Transmembrane protein (TGGT1_311230), Toxoplasma gondii [S7UU25]

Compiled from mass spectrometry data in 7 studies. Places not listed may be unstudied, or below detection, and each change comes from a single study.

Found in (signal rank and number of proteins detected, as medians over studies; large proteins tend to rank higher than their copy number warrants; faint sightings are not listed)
tachyzoites — no. 150 of 4400 (3 studies, 84 to 240)
cultured cells — no. 190 of 2600 (1 study)

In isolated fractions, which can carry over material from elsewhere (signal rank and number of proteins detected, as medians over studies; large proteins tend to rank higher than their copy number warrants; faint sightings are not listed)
tachyzoites, cytoskeleton — no. 90 of 980 (1 study)

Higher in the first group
cultured human cells; Toxoplasma gondii infection vs uninfected: quantified only in infected (n=6)
Toxoplasma gondii GT1 tachyzoites purified from infected human foreskin fibroblast cultures; iron depletion (deferoxamine) vs control: 1.6-fold (n=3)

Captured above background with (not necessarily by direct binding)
streptavidin pull-downs of biotinylated proteins from Toxoplasma gondii RH tachyzoites; TgTEP-TurboID vs wild type, 30 min biotin: 100-fold (n=3)